**40S ribosomal protein S19-3 (VIT_17s0000g06980) in Vitis vinifera**

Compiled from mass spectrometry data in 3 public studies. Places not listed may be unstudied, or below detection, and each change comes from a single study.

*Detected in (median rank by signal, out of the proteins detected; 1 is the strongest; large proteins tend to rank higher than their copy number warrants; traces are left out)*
* leaf petiole (Vitis vinifera with Grapevine red blotch virus) [#190 of 4000 (1 study)]
* leaf petiole [#190 of 3900 (1 study)]
* berry skin (Vitis vinifera with Vitis berlandieri with Vitis riparia) [#320 of 1000 (1 study)]
* berry skin [#340 of 1000 (1 study)]
* berry skin (Vitis vinifera with Vitis labrusca) [#310 of 820 (1 study)]
* leaf (Vitis vinifera with Grapevine red blotch virus) [#650 of 3000 (1 study)]
* leaf [#660 of 2900 (1 study)]
* berry mesocarp [#500 of 1400 (1 study)]
* young leaf (Vitis vinifera with Grapevine red blotch virus) [#680 of 2400 (1 study)]
* young leaf [#790 of 2400 (1 study)]

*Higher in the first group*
* post-veraison vs veraison, in berry mesocarp of Niagara Rosada grapevine: 3.2-fold (n=3)

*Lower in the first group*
* veraison vs pre-veraison, in berry mesocarp of Niagara Rosada grapevine: 2-fold (n=3)